== LEMD2 LEM domain nuclear envelope protein 2, Gallus gallus ==

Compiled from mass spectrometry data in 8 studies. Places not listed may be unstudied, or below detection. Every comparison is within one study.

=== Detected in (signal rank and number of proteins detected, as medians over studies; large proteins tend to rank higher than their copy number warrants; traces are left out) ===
* bursa of Fabricius (Gallus gallus with Reticuloendotheliosis virus) [rank 450 of 5600 (1 study)]
* midbrain [rank 1100 of 5800 (1 study)]
* DT40 cells [rank 990 of 4100 (1 study)]
* embryonic fibroblasts [rank 940 of 2300 (1 study)]
* chondrogenic micromass culture [rank 1600 of 5900 (1 study)]
* brain [rank 1700 of 6300 (1 study)]
* liver [rank 2300 of 5300 (1 study)]

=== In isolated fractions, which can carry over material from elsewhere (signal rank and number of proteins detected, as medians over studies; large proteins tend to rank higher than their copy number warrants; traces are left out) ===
* DT40 cells, chromatin [rank 460 of 4200 (1 study)]

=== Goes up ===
* chondrogenic micromass cultures from chicken embryonic limb bud chondroprogenitor cells | day 15 vs day 1 of chondrogenic culture | 2.5-fold (n=3)

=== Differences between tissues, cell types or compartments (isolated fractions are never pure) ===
* Gallus gallus embryo cells | migrasomes (collagen) vs cell body | 1.3-fold higher (n=3)